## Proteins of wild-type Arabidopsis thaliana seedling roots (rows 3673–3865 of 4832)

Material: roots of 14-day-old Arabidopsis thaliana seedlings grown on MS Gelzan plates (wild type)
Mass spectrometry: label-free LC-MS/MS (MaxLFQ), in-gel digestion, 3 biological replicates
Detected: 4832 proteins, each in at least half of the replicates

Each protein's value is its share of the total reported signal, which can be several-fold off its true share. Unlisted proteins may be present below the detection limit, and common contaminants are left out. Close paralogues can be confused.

At2g03640 (At2g03640): 20 ppm; Flap endonuclease 1 (FEN1): 20 ppm; Maspardin (At4g12230): 20 ppm; Polyprotein of EF-Ts, chloroplastic (PETs): 20 ppm; Small ribosomal subunit protein mS86 (RBG6): 20 ppm; Glycine-rich RNA-binding protein 5, mitochondrial (RBG5): 20 ppm; mRNA-decapping enzyme subunit 2 (DCP2): 20 ppm; YTH domain-containing protein ECT1 (ECT1): 20 ppm; Pyruvate dehydrogenase E1 component subunit beta-2, chloroplastic (PDH-E1 BETA): 20 ppm, seen in 2 of 3; Uncharacterized protein (At5g38200): 20 ppm.
RNA-binding KH domain-containing protein PEPPER (PEP): 20 ppm; TRAPPC12: 20 ppm; Glycoside hydrolase family 19 catalytic domain-containing protein (At4g01700): 20 ppm; Oxygen-evolving enhancer protein 3-2, chloroplastic (PSBQ2): 20 ppm; Outer envelope protein 64, chloroplastic (OEP64): 20 ppm; Transmembrane emp24 domain-containing protein p24beta2 (At3g07680): 20 ppm, seen in 2 of 3; Classical AGP protein (At5g11680): 20 ppm; tRNA pseudouridine(55) synthase (At1g20410): 20 ppm; Cytochrome P450 705A22 (CYP705A22): 20 ppm; Histidine biosynthesis bifunctional protein hisIE, chloroplastic (HISN2): 20 ppm.
Prefoldin subunit 6 (PFD6): 20 ppm; TRAF-like family protein (At2g04170): 20 ppm; Lysine-specific demethylase JMJ14 (JMJ14): 20 ppm; Jacalin-related lectin 41 (JAL41): 20 ppm; EMBRYO DEFECTIVE 140 (SEAP1): 20 ppm; Pumilio homolog 24 (APUM24): 20 ppm; C18orf8 (At3g12010): 20 ppm; TIP41-like protein (TIP41L): 20 ppm; Histone-lysine N-methyltransferase ATXR2 (ATXR2): 20 ppm; cytochrome P450, family 712, subfamily A, polypeptide 1 (CYP712A1): 20 ppm.
Uncharacterized protein At5g11700 (At5g11700): 20 ppm; Endoglucanase 6 (At1g64390): 20 ppm; Lipoxygenase 6, chloroplastic (LOX6): 20 ppm; Flavonol synthase 3 (FLS3): 20 ppm; Phospholipid-transporting ATPase 3 (ALA3): 20 ppm; WD repeat-containing protein 26 homolog (WDR26): 20 ppm; exocyst subunit exo70 family protein F1 (EXO70F1): 20 ppm; ATP synthase subunit b, chloroplastic (atpF): 20 ppm; Aspartic proteinase Asp1 (At1g77480): 20 ppm, seen in 2 of 3; Nuclear pore complex protein NUP1 (NUP1): 20 ppm.
DNA-directed RNA polymerase I subunit 1 (NRPA1): 20 ppm; Methyltransferase type 12 domain-containing protein (At3g05100): 20 ppm; Mevalonate kinase (At5g27450): 20 ppm; Putative pectinesterase/pectinesterase inhibitor 24 (PME24): 20 ppm; P-loop containing nucleoside triphosphate hydrolases superfamily protein (At1g06720): 20 ppm; Magnesium-chelatase subunit ChlI-1, chloroplastic (CHLI1): 20 ppm; High-affinity nitrate transporter 3.1 (NRT3.1): 20 ppm; Uncharacterized membrane protein At1g75140 (At1g75140): 20 ppm; Peroxidase 17 (PER17): 20 ppm; Transducin/WD40 repeat-like superfamily protein (At3g53390): 20 ppm.
(thale cress) hypothetical protein (At3g05050): 20 ppm; Chitin elicitor receptor kinase 1 (CERK1): 20 ppm; Protein NUCLEOLAR FACTOR 1 (NOF1): 20 ppm; KH domain-containing protein (At1g33680): 20 ppm; Midasin (MDN1): 20 ppm; Ornithine aminotransferase, mitochondrial (DELTA-OAT): 20 ppm; Peroxisomal and mitochondrial division factor 1 (PMD1): 20 ppm; Probable carboxylesterase 18 (CXE18): 20 ppm; Alpha/beta-Hydrolases superfamily protein (At1g29840): 20 ppm; Cysteine-rich receptor-like protein kinase 25 (CRK25): 20 ppm.
tRNA (guanine(37)-N(1))-methyltransferase 1 (At3g56120): 20 ppm; MAK10 homologue (MAK10): 20 ppm; DExH-box ATP-dependent RNA helicase DExH2 (NIH): 20 ppm; Sister chromatid cohesion protein SCC2 (SCC2): 20 ppm; Brassinosteroid-related acyltransferase 1 (BAT1): 20 ppm; Glycerate dehydrogenase HPR, peroxisomal (HPR): 20 ppm; (thale cress) hypothetical protein (At5g04600): 20 ppm, seen in 2 of 3; Lysine-specific demethylase JMJ21 (JMJ21): 20 ppm; Lung seven transmembrane receptor family protein (At1g61670): 19 ppm; Protein TRANSPARENT TESTA GLABRA 1 (TTG1): 19 ppm.
UDP-glucuronic acid decarboxylase 5 (UXS5): 19 ppm, seen in 2 of 3; Ran-binding protein M homolog (RANBPM): 19 ppm; (thale cress) hypothetical protein (At3g07640): 19 ppm; T7N9.21 (At1g27150): 19 ppm; Beta carbonic anhydrase 2, chloroplastic (BCA2): 19 ppm; cytochrome P450, family 705, subfamily A, polypeptide 25 (CYP705A25): 19 ppm, seen in 2 of 3; MICOS complex subunit MIC60, mitochondrial (MIC60): 19 ppm; Syntaxin-32 (SYP32): 19 ppm; Serine/threonine-protein kinase VPS15 (VPS15): 19 ppm; Protein DETOXIFICATION 19 (DTX19): 19 ppm, seen in 2 of 3.
Arogenate dehydrogenase 2, chloroplastic (TYRAAT2): 19 ppm; YTH domain-containing protein ECT4 (ECT4): 19 ppm; Peptidyl-prolyl cis-trans isomerase CYP23 (CYP23): 19 ppm; NADPH-dependent aldehyde reductase-like protein, chloroplastic (At3g03980): 19 ppm; Protein misato homolog 1 (At4g37190): 19 ppm; Serine/threonine-protein kinase BSK5 (BSK5): 19 ppm; Outer envelope protein 61 (OEP61): 19 ppm; Two-component response regulator ARR1 (ARR1): 19 ppm, seen in 2 of 3; Mitochondrial glycoprotein family protein (At2g41600): 19 ppm; Ferredoxin--NADP reductase, leaf isozyme 2, chloroplastic (LFNR2): 19 ppm.
Putative fucosyltransferase-like protein (FUT12): 19 ppm; Endo-1,4-beta-xylanase 2 (XYN2): 19 ppm; Probable beta-1,4-xylosyltransferase IRX10L (IRX10L): 19 ppm; Transcription factor bHLH3 (BHLH3): 19 ppm, seen in 2 of 3; Paired amphipathic helix protein Sin3-like 2 (SNL2): 19 ppm; Peroxidase 51 (PER51): 19 ppm; Glutamine--fructose-6-phosphate aminotransferase [isomerizing] 1 (GFAT1): 19 ppm; TRAPPC5: 19 ppm; Apyrase 2 (APY2): 19 ppm; Small ribosomal subunit protein uS13m (RPS13): 19 ppm.
Uncharacterized protein At2g36480 (At2g36480): 19 ppm; Ras-related protein RABA1g (RABA1G): 19 ppm; Tryptophan--tRNA ligase, chloroplastic/mitochondrial (OVA4): 19 ppm, seen in 2 of 3; Bifunctional L-3-cyanoalanine synthase/cysteine synthase D1 (CYSD1): 19 ppm; ABC transporter B family member 15 (ABCB15): 19 ppm, seen in 2 of 3; E3 ubiquitin-protein ligase CSU1 (CSU1): 19 ppm; Protein BRASSINOSTEROID INSENSITIVE 1 (BRI1): 19 ppm; Putative MO25-like protein At4g17270 (At4g17270): 19 ppm; tRNA/rRNA methyltransferase SpoU type domain-containing protein (At4g15520): 19 ppm; Kinesin-like protein KIN-13B (KIN13B): 19 ppm.
Uncharacterized protein At5g49945 (At5g49945): 19 ppm; Molybdate transporter 2 (MOT2): 19 ppm; DUF642 domain-containing protein (At5g14150): 19 ppm; cytochrome P450, family 705, subfamily A, polypeptide 33 (CYP705A33): 19 ppm; Nuclear/nucleolar GTPase 2 (NUG2): 19 ppm; Heat shock 70 kDa protein 8 (HSP70-8): 19 ppm; RNA-binding NOB1-like protein (NOB1): 19 ppm; Cell division protein FtsZ homolog 1, chloroplastic (FTSZ1): 19 ppm; Ubiquitin carboxyl-terminal hydrolase 26 (UBP26): 19 ppm; (thale cress) hypothetical protein (At3g18790): 19 ppm.
Alpha/beta hydrolase domain-containing protein WAV2 (WAV2): 19 ppm; Protein ENHANCER OF LHP1 1 (EOL1): 19 ppm; MOB kinase activator-like 1B (MOB1B): 19 ppm; DUF21 domain-containing protein At4g33700 (CBSDUF6): 19 ppm; Serine/threonine protein phosphatase 2A 59 kDa regulatory subunit B' gamma isoform (B'GAMMA): 19 ppm; Lariat debranching enzyme (DBR1): 19 ppm; Biotin carboxyl carrier protein of acetyl-CoA carboxylase 2, chloroplastic (BCCP2): 19 ppm, seen in 2 of 3; Protein TIC 55, chloroplastic (TIC55): 19 ppm; NAD(H) kinase 1 (NADK1): 19 ppm; Protein DMP2 (DMP2): 19 ppm.
Probable prolyl 4-hydroxylase 9 (P4H9): 19 ppm; Polypyrimidine tract-binding protein homolog 2 (At5g53180): 18 ppm, seen in 2 of 3; ARM repeat superfamily protein (At3g08960): 18 ppm; Protein transport protein Sec61 subunit beta (At5g60460): 18 ppm; Metallo-beta-lactamase family protein (At4g33540): 18 ppm; Adrenodoxin-like protein 1, mitochondrial (MFDX1): 18 ppm, seen in 2 of 3; Actin-related protein 3 (ARP3): 18 ppm; UDP-glycosyltransferase 87A2 (UGT87A2): 18 ppm; Glucose-induced degradation-like protein (At2g37680): 18 ppm; NADPH-dependent oxidoreductase 2-alkenal reductase (AER): 18 ppm.
Intermediate cleaving peptidase 55, mitochondrial (ICP55): 18 ppm; biotin/lipoyl attachment domain containing 1, BCCP-Like Protein 3 (BADC1): 18 ppm; WD repeat-containing protein LWD1 (LWD1): 18 ppm; ALA-interacting subunit 1 (ALIS1): 18 ppm; Ferric reduction oxidase 2 (FRO2): 18 ppm, seen in 2 of 3; Serine/threonine-protein phosphatase PP1 isozyme 1 (TOPP1): 18 ppm; Serine acetyltransferase 3, mitochondrial (SAT3): 18 ppm; Splicing factor U2af large subunit A (U2AF65A): 18 ppm; Glutamate--glyoxylate aminotransferase 2 (GGAT2): 18 ppm; Potassium transporter 13 (POT13): 18 ppm.
Uncharacterized protein At3g19990 (At3g19990): 18 ppm; Protein argonaute 2 (AGO2): 18 ppm; Replication factor C subunit 2 (RFC2): 18 ppm; ABC transporter B family member 6 (ABCB6): 18 ppm; PfkB-like carbohydrate kinase family protein (At4g28706): 18 ppm; Phenolic glucoside malonyltransferase 1 (PMAT1): 18 ppm; IAA-alanine resistance protein 1 (IAR1): 18 ppm; Protein PLANT CADMIUM RESISTANCE 8 (PCR8): 18 ppm, seen in 2 of 3; Cation-chloride cotransporter 1 (CCC1): 18 ppm; Probable ATP-dependent DNA helicase CHR12 (CHR12): 18 ppm.
Myosin-1 (VIII-1): 18 ppm; PRA1 family protein A1 (PRA1A1): 18 ppm; Uncharacterized protein At2g34160 (At2g34160): 18 ppm; At1g55840/F14J16_2 (At1g55840): 18 ppm, seen in 2 of 3; NUCLEAR FACTOR KAPPA-B-BINDING-LIKE PROTEIN 1 (NFRKB1): 18 ppm; IAN9-ASSOCIATED PROTEIN1 (IAP1): 18 ppm, seen in 2 of 3; (thale cress) hypothetical protein (At5g44730): 18 ppm; Probable cinnamyl alcohol dehydrogenase 9 (CAD9): 18 ppm; DEAD-box ATP-dependent RNA helicase 17 (RH17): 18 ppm; Snurportin-1 (At4g24880): 18 ppm.
AT1G08220-like protein (At1g08220): 18 ppm; Probable protein arginine N-methyltransferase 6 (PRMT6): 18 ppm, seen in 2 of 3; Nuclear pore complex protein NUP96 (NUP96): 18 ppm; Alpha,alpha-trehalose-phosphate synthase [UDP-forming] 6 (TPS6): 18 ppm, seen in 2 of 3; Eukaryotic translation initiation factor 4B2 (EIF4B2): 18 ppm; Phytyl ester synthase 1, chloroplastic (PES1): 18 ppm; Vacuolar protein sorting-associated protein 36 (VPS36): 18 ppm; Uncharacterized protein (At1g20430): 18 ppm, seen in 2 of 3; Monofunctional riboflavin biosynthesis protein RIBA 2, chloroplastic (RIBA2): 18 ppm; Protein SCO1 homolog 1, mitochondrial (HCC1): 18 ppm.
Small ribosomal subunit protein uS8my (RPS15AE): 18 ppm, seen in 2 of 3; Fungal lipase-type domain-containing protein (At1g56630): 18 ppm; Signal transducer, putative (DUF3550/UPF0682) (At4g40050): 18 ppm, seen in 2 of 3; Peptidyl-prolyl cis-trans isomerase CYP21-4 (CYP21-4): 18 ppm; Ras-related protein RABC2a (RABC2A): 18 ppm; COP1-interacting protein 7 (CIP7): 18 ppm; Probable thiol methyltransferase 2 (HOL3): 18 ppm; Mitochondrial import inner membrane translocase subunit TIM9 (TIM9): 18 ppm; GDSL esterase/lipase At1g28580 (At1g28580): 18 ppm; Protein ecdysoneless homolog (At5g65490): 18 ppm, seen in 2 of 3.
Cytoplasmic 60S subunit biogenesis factor REI1 homolog 2 (REIL2): 18 ppm; Glycine-rich RNA-binding protein 2, mitochondrial (RBG2): 18 ppm, seen in 2 of 3; Protein ESSENTIAL FOR POTEXVIRUS ACCUMULATION 1 (EXA1): 18 ppm.